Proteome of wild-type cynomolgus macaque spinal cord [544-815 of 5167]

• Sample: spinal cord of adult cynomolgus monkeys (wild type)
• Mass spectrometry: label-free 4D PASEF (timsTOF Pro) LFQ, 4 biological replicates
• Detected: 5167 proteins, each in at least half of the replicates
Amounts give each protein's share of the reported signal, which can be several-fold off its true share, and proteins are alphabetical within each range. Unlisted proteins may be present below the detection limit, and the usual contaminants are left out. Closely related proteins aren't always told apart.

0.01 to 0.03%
• A0A2K5TPD0 (EF-hand domain-containing protein)
• A0A2K5UDH2 (Glycolipid transfer protein)
• A0A2K5UDR7 (Endoplasmic reticulum resident protein 29)
• A0A2K5ULQ8 (Heterogeneous nuclear ribonucleoprotein H1)
• A0A2K5UZ09 (Macaca fascicularis brain cDNA clone: QbsB-10679, similar to human tumor protein, translationally-controlled 1 (TPT1), mRNA, RefSeq: NM_003295.1)
• A0A2K5V2D5 (Tubulin beta chain)
• A0A2K5VI56 (Heterogeneous nuclear ribonucleoprotein A1 like 2)
• A0A2K5VYQ9 (Ig-like domain-containing protein)
• A0A2K5WA59 (Macaca fascicularis brain cDNA clone: QtrA-16994, similar to human DnaJ (Hsp40) homolog, subfamily A, member 2 (DNAJA2), mRNA, RefSeq: NM_005880.2)
• A0A2K5WAC5 (Uncharacterized protein)
• A0A7N9CCK0 (Macaca fascicularis brain cDNA clone: QorA-10044, similar to human HT014 (HT014), mRNA, RefSeq: NM_020362.2)
• A0A7N9CR69 (Testis cDNA, clone: QtsA-19701, similar to human cytochrome c oxidase subunit VIIa polypeptide 2(liver) (COX7A2))
• A0A7N9CWT0 (Actin-related protein 2/3 complex subunit)
• A0A7N9D5Y4 (Prohibitin)
• A0A7N9IDL3 (U2A/phosphoprotein 32 family A C-terminal domain-containing protein)
• A0A8J8YI21 (Macaca fascicularis brain cDNA clone: QflA-22543, similar to human sorcin (SRI), transcript variant 1, mRNA, RefSeq: NM_003130.2)
• A0A8J8YSE0 (Succinate dehydrogenase [ubiquinone] iron-sulfur subunit, mitochondrial)
• ABCB8 (ATP binding cassette subfamily B member 8) [G7P213]
• ACAA1 (3-ketoacyl-CoA thiolase, peroxisomal) [A0A2K5VLB0]
• ACADVL (Very long-chain specific acyl-CoA dehydrogenase, mitochondrial) [Q8HXY7]
• AKR7A2 (Aldo-keto reductase family 7 member A2) [A0A2K5WPZ6]
• ALCAM (Activated leukocyte cell adhesion molecule) [A0A2K5VUN9]
• ALDH5A1 (Succinate-semialdehyde dehydrogenase) [A0A2K5VL23]
• ALOX15 (Arachidonate 15-lipoxygenase) [A0A2K5VRD0]
• ANK1 (Ankyrin 1) [A0A7N9CSD2]
• APMAP (Adipocyte plasma membrane-associated protein) [A0A2K5V684]
• APOE (Apolipoprotein E) [P10517]
• ARPC2 (Arp2/3 complex 34 kDa subunit) [A0A2K5UPF1]
• ARPC4 (Actin-related protein 2/3 complex subunit 4) [A0A2K5WPR8]
• ARPC5L (Actin-related protein 2/3 complex subunit 5) [A0A2K5V8A3]
• ASRGL1 (Isoaspartyl peptidase/L-asparaginase) [Q4R7U8]
• ATL3 (Atlastin GTPase 3) [A0A7N9IEL4]
• ATP6 (ATP synthase subunit a) [A0A088CFL9]
• ATP6V1E1 (V-type proton ATPase subunit E 1) [Q4R761]
• ATP6V1H (V-type proton ATPase subunit H) [I7G9L5]
• ATP8 (ATP synthase protein 8) [A0A343LDE2]
• ATP8A1 (Phospholipid-transporting ATPase) [A0A2K5WVX1]
• BBOX1 (gamma-butyrobetaine dioxygenase) [A0A2K5VJL2]
• BLVRA (Biliverdin reductase A) [A0A2K5X5P8]
• CAB39 (Calcium binding protein 39) [G7PK94]
• CAPZA1 (F-actin-capping protein subunit alpha-1) [Q4R959]
• CAST (Calpastatin) [A0A2K5V839]
• CD44 (CD44 antigen) [A0A7N9IEU2]
• CDK5 (Cyclin dependent kinase 5) [A0A2K5TYL9]
• CHCHD3 (Coiled-coil-helix-coiled-coil-helix domain containing 3) [A0A2K5UJJ3]
• CHMP4B (Charged multivesicular body protein 4B) [A0A2K5WZD2]
• CKAP5 (Cytoskeleton associated protein 5) [A0A2K5TX68]
• CLASP2 (Cytoplasmic linker associated protein 2) [A0A2K5TUS3]
• CLTA (Clathrin light chain) [A0A2K5WFE8]
• CNTN2 (Contactin 2) [A0A2K5WM05]
• COL6A3 (Collagen type VI alpha 3 chain) [A0A2K5VFT0]
• COMT (Catechol O-methyltransferase) [A0A2K5WL72]
• COQ10B (Coenzyme Q10B) [G7PL39]
• CORO1A (Coronin-1A) [Q4R4J2]
• COX5A (Cytochrome c oxidase subunit 5A, mitochondrial) [A0A7N9D1V9]
• COX6B1 (Cytochrome c oxidase subunit 6B1) [Q4R374]
• CPNE3 (Copine 3) [A0A2K5UVS8]
• CRMP1 (Collapsin response mediator protein 1) [A0A2K5X737]
• CTSB (Cathepsin B) [Q4R5M2]
• DDAH2 (dimethylargininase) [A0A2K5V9Q6]
• DDX1 (ATP-dependent RNA helicase DDX1) [Q4R7L5]
• DIP2B (Disco interacting protein 2 homolog B) [A0A2K5UZF7]
• DPP3 (Dipeptidyl peptidase 3) [A0A7N9C8Y6]
• DYNC1I1 (Dynein cytoplasmic 1 intermediate chain 1) [A0A2K5TPF8]
• DYNC1I2 (Dynein cytoplasmic 1 intermediate chain 2) [A0A2K5WRP0]
• DYNLRB1 (Dynein light chain roadblock) [A0A2K5U3W8]
• EGM (NADH dehydrogenase [ubiquinone] flavoprotein 2, mitochondrial) [A0A8J8Y2C7]
• EGM_00443 (EF-hand domain-containing protein) [G7NTF0]
• EGM_00868 (Glycogen debranching enzyme) [G7NV22]
• EGM_01378 (Bifunctional glutamate/proline--tRNA ligase) [G7NTY6]
• EGM_01502 (Calcium-transporting ATPase) [G7NVF3]
• EGM_01585 (Nucleoprotein TPR) [G7NXF1]
• EGM_01994 (Exportin-2) [A0A8J8YQ05]
• EGM_02650 (Sulfurtransferase) [G7PFC3]
• EGM_02747 (Septin) [G7PFP4]
• EGM_02893 (Putative fructose-2,6-bisphosphatase TIGAR) [A0A2K5TL66]
• EGM_03365 (Ras-related protein Rab-5B) [A0A8J8YIN7]
• EGM_03501 (Ras-related protein Rab-21) [A0A2K5VLM3]
• EGM_03527 (Synaptotagmin) [A0A2K5WAC0]
• EGM_03602 (Calcium-transporting ATPase) [G7PJ09]
• EGM_03637 (Leukotriene A(4) hydrolase) [A0A2K5U9C9]
• EGM_04879 (Protein kinase domain-containing protein) [A0A8J8XBV0]
• EGM_05033 (Cytochrome c oxidase subunit 5B, mitochondrial) [A0A2K5U1X7]
• EGM_05163 (Aspartate--tRNA ligase, cytoplasmic) [A0A2K5UEA8]
• EGM_05533 (DNA damage-binding protein 1) [A0A2K5VZB4]
• EGM_05728 (Catalase) [G7PQF0]
• EGM_05780 (Small VCP/p97-interacting protein) [A0A7N9D754]
• EGM_06037 (Small ribosomal subunit protein uS3) [G7PN95]
• EGM_06615 (Choline/carnitine acyltransferase domain-containing protein) [A0A7N9DCS1]
• EGM_06746 (Thioredoxin) [A0A8J8XFP7]
• EGM_07158 (Methylglutaconyl-CoA hydratase, mitochondrial) [A0A2K5WCU2]
• EGM_08310 (Tubulin-specific chaperone D) [G7PTC9]
• EGM_08396 (Serine/threonine-protein kinase DCLK1) [A0A8J8XX00]
• EGM_08668 (AFG3-like protein 2) [A0A7N9DB39]
• EGM_08732 (Ubiquitin carboxyl-terminal hydrolase) [A0A2K5U7L4]
• EGM_08865 (Malic enzyme) [G7PWS7]
• EGM_08993 (Paralemmin) [G7PY39]
• EGM_09772 (peptidylprolyl isomerase) [A0A8J8XCE6]
• EGM_09792 (SGNH hydrolase-type esterase domain-containing protein) [A0A2K5UTJ3]
• EGM_09890 (Serine/threonine-protein phosphatase) [A0A2K5X2G5]
• EGM_09956 (Ferritin) [G7PY55]
• EGM_10585 (Glucose-methanol-choline oxidoreductase N-terminal domain-containing protein) [A0A2K5U1B5]
• EGM_11568 (Acyl carrier protein) [G7Q0Q6]
• EGM_11574 (Protein kinase C beta type) [G7Q0R2]
• EGM_11633 (mitogen-activated protein kinase) [A0A2K5VXY8]
• EGM_11898 (NAD(P)H dehydrogenase [quinone] 1) [G7Q1I5]
• EGM_11928 (Calretinin) [A0A2K5VV88]
• EGM_12401 (COP9 signalosome complex subunit 6) [G7P0C4]
• EGM_12423 (Mitochondrial fission 1 protein) [A0A8J8XPZ8]
• EGM_12975 (Exocyst complex component Sec8) [A0A2K5V2F7]
• EGM_13072 (Protein disulfide-isomerase) [A0A2K5WKB0]
• EGM_13523 (Ribosomal protein) [G7P2V3]
• EGM_13800 (Malic enzyme) [A0A2K5WN61]
• EGM_13815 (Acylphosphatase) [G7P3J3]
• EGM_13886 (FERM domain-containing protein) [A0A2K5W6G1]
• EGM_13910 (Nesprin-1) [G7P4Y1]
• EGM_14149 (Plasminogen) [A0A2K5TJJ3]
• EGM_14401 (General vesicular transport factor p115) [A0A2K5WJH1]
• EGM_14599 (Hydroxyacyl-coenzyme A dehydrogenase, mitochondrial) [G7P622]
• EGM_14887 (Tubulin polymerization-promoting protein) [G7P750]
• EGM_15211 (Proteoglycan link protein) [A0A2K5VFA9]
• EGM_15451 (Transcriptional activator protein Pur-alpha) [G7P8F9]
• EGM_15597 (Cytoplasmic FMR1-interacting protein) [A0A2K5WQ59]
• EGM_15680 (Sidoreflexin) [A0A8J8XHZ4]
• EGM_15980 (Neuronal tropomodulin) [A0A2K5VSA0]
• EGM_16378 (RRM domain-containing protein) [G7P9N7]
• EGM_16621 (Guanine nucleotide-binding protein subunit gamma) [G7PA91]
• EGM_16843 (Activator of Hsp90 ATPase AHSA1-like N-terminal domain-containing protein) [A0A8J8YKD1]
• EGM_17298 (DNA-dependent protein kinase catalytic subunit) [G7PBS9]
• EGM_17498 (Cytochrome b-c1 complex subunit 7) [G7PC96]
• EGM_17509 (2-iminobutanoate/2-iminopropanoate deaminase) [A0A8J8YT39]
• EGM_17963 (oxoglutarate dehydrogenase (succinyl-transferring)) [G7PET4]
• EGM_18052 (calcium/calmodulin-dependent protein kinase) [A0A2K5UV14]
• EGM_18088 (4a-hydroxytetrahydrobiopterin dehydratase) [A0A2K5U618]
• EGM_18149 (Ankyrin-3) [G7PDE9]
• EGM_18322 (ADP-ribosylation factor-like protein 3) [A0A7N9CAA1]
• EGM_18442 (Phospholysine phosphohistidine inorganic pyrophosphate phosphatase) [A0A7N9IG67]
• EGM_18473 (Amidohydrolase-related domain-containing protein) [G7PEI8]
• EGM_18808 (HECT-type E3 ubiquitin transferase) [G7Q2T3]
• EGM_19474 (Dynein light intermediate chain) [A0A7N9D713]
• EGM_19729 (Histone H3) [G8F324]
• EGM_20225 (NADH dehydrogenase [ubiquinone] 1 alpha subcomplex subunit 12) [G8F431]
• EGM_21179 (pyridoxal 5-phosphate synthase) [A0A2K5X2W4]
• EHD1 (EH domain containing 1) [A0A2K5V399]
• ENDOD1 (Endonuclease domain containing 1) [A0A7N9IHT0]
• EPB41L3 (Erythrocyte membrane protein band 4.1 like 3) [A0A2K5V5S5]
• ERICH3 (Glutamate rich 3) [G7NX01]
• ESD (S-formylglutathione hydrolase) [A0A2K5V990]
• ESYT1 (Extended synaptotagmin 1) [A0A2K5WF44]
• ETFA (Electron transfer flavoprotein subunit alpha, mitochondrial) [Q8HXY0]
• FERMT2 (FERM domain containing kindlin 2) [G7PAA0]
• FH (Fumarate hydratase, mitochondrial) [Q60HF9]
• FKBP4 (peptidylprolyl isomerase) [A0A2K5X7V4]
• FLOT2 (Flotillin) [A0A2K5WXW7]
• G6PD (Glucose-6-phosphate 1-dehydrogenase) [A0A2K5VEE8]
• G7NXA6 (NADH dehydrogenase [ubiquinone] iron-sulfur protein 2, mitochondrial)
• G7P5P9 (Acetyl-CoA acetyltransferase, cytosolic)
• G7P6H6 (PPIase cyclophilin-type domain-containing protein)
• G7P857 (aldehyde dehydrogenase (NAD(+)))
• G7P8V6 (Macaca fascicularis brain cDNA clone: QtrA-15949, similar to human RAB11B, member RAS oncogene family (RAB11B), mRNA, RefSeq: NM_004218.1)
• G7PA62 (peptidylprolyl isomerase)
• G7PGM4 (Macaca fascicularis brain cDNA clone: QflA-17869, similar to human microtubule-associated protein, RP/EB family, member 1(MAPRE1), mRNA, RefSeq: NM_012325.1)
• G7PZX5 (Brain cDNA, clone: QccE-21957, similar to human microtubule-associated protein 1 light chain 3 beta(MAP1LC3B))
• GABARAPL2 (GABA type A receptor associated protein like 2) [I7GJ90]
• GDAP1 (Ganglioside-induced differentiation-associated protein 1) [G7PC21]
• GJB1 (Gap junction beta-1 protein) [Q60HF7]
• GLOD4 (Glyoxalase domain containing 4) [A0A7N9D3Y7]
• GLS (glutaminase) [A0A7N9CG44]
• GNB2L1 (Small ribosomal subunit protein RACK1) [Q4R7Y4]
• GPM6B (Glycoprotein M6B) [G7Q290]
• GSTK1 (Glutathione S-transferase kappa) [A0A023JCQ9]
• GSTO1 (Glutathione S-transferase omega) [C0SJM5]
• GSTT2 (glutathione transferase) [A0A023JCN4]
• HACD3 (Very-long-chain (3R)-3-hydroxyacyl-CoA dehydratase) [I7GJV7]
• HADHB (Trifunctional enzyme subunit beta, mitochondrial) [Q8HXX4]
• HDAC11 (Histone deacetylase 11) [Q9GKU5]
• HEPACAM (Hepatic and glial cell adhesion molecule) [A0A7N9DD21]
• HNRNPA3 (Heterogeneous nuclear ribonucleoprotein A3) [A0A7N9CZ09]
• HNRNPM (Heterogeneous nuclear ribonucleoprotein M) [A0A2K5X854]
• HNRNPU (Heterogeneous nuclear ribonucleoprotein U) [A0A2K5TPR0]
• HSD17B4 (Hydroxysteroid 17-beta dehydrogenase 4) [A0A2K5X6D4]
• HYOU1 (Hypoxia up-regulated 1) [A0A2K5TVQ2]
• I7G4F2 (Inositol-1-monophosphatase)
• I7G8Y4 (Macaca fascicularis brain cDNA clone: QmoA-12426, similar to human neurofilament 3 (150kDa medium) (NEF3), mRNA, RefSeq: NM_005382.1)
• I7G955 (Brain cDNA, clone: QnpA-10596, similar to human oligodendrocyte myelin glycoprotein (OMG))
• IPO5 (Testis cDNA clone: QtsA-11503, similar to human karyopherin (importin) beta 3 (KPNB3)) [A0A2K5U1B6]
• KLC1 (Kinesin light chain) [A0A2K5UQN9]
• KRAS (KRAS proto-oncogene, GTPase) [A0A7N9D5F0]
• KTN1 (Kinectin 1) [A0A2K5VNM8]
• LANCL2 (LanC like 2) [A0A7N9D691]
• LETM1 (Mitochondrial proton/calcium exchanger protein) [A0A2K5WYT5]
• LHX6 (NADH dehydrogenase [ubiquinone] 1 alpha subcomplex subunit 8) [G7PRI6]
• LMNB2 (Lamin B2) [A0A2K5VL33]
• LRP1 (LDL receptor related protein 1) [A0A2K5X4Q3]
• MLC1 (Membrane protein MLC1) [Q60HE7]
• MOSPD2 (Motile sperm domain containing 2) [A0A2K5WBV5]
• MPI (Mannose-6-phosphate isomerase) [Q8HXX2]
• MRPS24 (Mitochondrial ribosomal protein S24) [A0A2K5W9U8]
• MTPN (Macaca fascicularis brain cDNA clone: QtrA-15978, similar to human myotrophin (MTPN), mRNA, RefSeq: NM_145808.1) [G7P0W7]
• MYADM (Myeloid associated differentiation marker) [A0A2K5UNG8]
• MYO18A (Myosin XVIIIA) [A0A2K5W898]
• NAPG (NSF attachment protein gamma) [A0A2K5WRC9]
• NARS1 (Asparagine--tRNA ligase, cytoplasmic) [Q4R4Z1]
• NCAM2 (Neural cell adhesion molecule 2) [A0A2K5WUM2]
• NCKAP1 (NCK associated protein 1) [A0A7N9CJ37]
• NDUFA10 (NADH dehydrogenase [ubiquinone] 1 alpha subcomplex subunit 10, mitochondrial) [A0A2K5TTY4]
• NDUFB10 (NADH dehydrogenase [ubiquinone] 1 beta subcomplex subunit 10) [A0A2K5X7S3]
• NHERF1 (Na(+)/H(+) exchange regulatory cofactor NHE-RF1) [Q4R6G4]
• NIPSNAP1 (Nipsnap homolog 1) [A0A2K5U7N1]
• NME1 (Nucleoside diphosphate kinase) [A0A2K5UDV1]
• NPTN (Neuroplastin) [A0A2K5W4W3]
• NRCAM (Neuronal cell adhesion molecule) [A0A2K5VLZ3]
• NSFL1C (NSFL1 cofactor p47) [A0A2K5VJS2]
• OTUB1 (Ubiquitin thioesterase) [A0A2K5U6T3]
• PABPC1 (Polyadenylate-binding protein) [A0A2K5VQD4]
• PAICS (Bifunctional phosphoribosylaminoimidazole carboxylase/phosphoribosylaminoimidazole succinocarboxamide synthetase) [A0A7N9CIR2]
• PDCD6 (EF-hand domain-containing protein) [A0A7N9CSF3]
• PDIA6 (Protein disulfide-isomerase A6) [A0A2K5X5Z3]
• PDXK (Pyridoxal kinase) [A0A2K5W0T2]
• PGM2 (phosphoglucomutase (alpha-D-glucose-1,6-bisphosphate-dependent)) [A0A2K5WE15]
• PLCL1 (Phosphoinositide phospholipase C) [A0A2K5WPE8]
• PPIB (Peptidyl-prolyl cis-trans isomerase) [A0A2K5UAH0]
• PREPL (Prolyl endopeptidase-like) [A5LFV8]
• PRKAR2B (Protein kinase cAMP-dependent type II regulatory subunit beta) [A0A2K5WX89]
• PRKCA (Protein kinase C) [A0A7N9CG70]
• PRPS1 (Ribose-phosphate pyrophosphokinase 1) [Q4R4U3]
• PSAP (Prosaposin) [A0A2K5UU44]
• PSMA5 (Proteasome subunit alpha type) [G7NV55]
• PSMD1 (26S proteasome non-ATPase regulatory subunit 1) [A0A2K5U0W1]
• PTGDS (Prostaglandin D2 synthase) [A0A2K5WC06]
• PTGES3 (Prostaglandin E synthase 3) [Q6PWL5]
• RAB10 (RAB10, member RAS oncogene family) [G7PLT1]
• RAB18 (Ras-related protein Rab-18) [I7GNY8]
• RAB2A (Ras-related protein Rab-2A) [Q4R4X6]
• RAB3A (Ras-related protein Rab-3A) [Q4R4R9]
• RAB5A (Ras-related protein Rab-5A) [P61271]
• RAB5C (RAB5C, member RAS oncogene family) [G7PUU3]
• REEP5 (Receptor expression-enhancing protein) [A0A2K5V4Q0]
• RPLP2 (Large ribosomal subunit protein P2) [I7GJM4]
• RPS8 (Small ribosomal subunit protein eS8) [Q4R6P8]
• RTCB (RNA-splicing ligase RtcB homolog) [Q4R6X4]
• S100A10 (Protein S100-A10) [A0A2K5VQE4]
• SACM1L (SAC1 like phosphatidylinositide phosphatase) [G7NY42]
• SEPTIN5 (Septin) [A0A2K5WKW7]
• SERPINB6 (Serpin B6) [Q4R3G2]
• SERPINB9 (Serpin family B member 9) [A0A2K5VZ63]
• SH3BGRL3 (SH3 domain-binding glutamic acid-rich-like protein) [I7G469]
• SIDT2 (Platelet-activating factor acetylhydrolase IB subunit alpha2) [I7GMZ3]
• SLC12A2 (Solute carrier family 12 member 2) [A0A2K5TTA8]
• SLC12A5 (Solute carrier family 12 member 5) [A0A2K5U2D8]
• SLC4A4 (Anion exchange protein) [A0A7N9CU77]
• SNAP91 (Synaptosome associated protein 91) [A0A2K5VVV8]
• SNCA (Alpha-synuclein) [P61142]
• SNX1 (Sorting nexin-1) [Q4R503]
• SRCIN1 (SRC kinase signaling inhibitor 1) [A0A2K5UYT1]
• STAT1 (Signal transducer and activator of transcription) [A0A2K5W652]
• SUCLG2 (Succinate--CoA ligase) [A0A2K5WX63]
• SYNCRIP (Synaptotagmin binding cytoplasmic RNA interacting protein) [A0A2K5TQH1]
• SYP (Synaptophysin) [A0A7N9IAK7]
• SYT2 (Synaptotagmin) [G7NWD9]
• TAGLN2 (Transgelin) [A0A2K5WZ75]
• TJP2 (Tight junction protein 2) [A0A2K5TTL3]
• TPM1 (Tropomyosin 1) [A0A2K5USS5]
• TRAP1 (TNF receptor associated protein 1) [A0A2K5WV58]
• UBE2V2 (Ubiquitin conjugating enzyme E2 V2) [A0A7N9IG75]
• VPS13C (Vacuolar protein sorting 13 homolog C) [A0A2K5U9C3]
• VPS35 (Vacuolar protein sorting-associated protein 35) [A0A2K5WXX7]
• VWA5A (von Willebrand factor A domain containing 5A) [A0A7N9CHL8]
• WDR47 (WD repeat domain 47) [G7NV48]
• WDR7 (WD repeat domain 7) [A0A2K5V944]
• YARS1 (Tyrosine--tRNA ligase) [G7NTE7]
• ZNF627 (Glucosidase 2 subunit beta) [A0A2K5WQ22]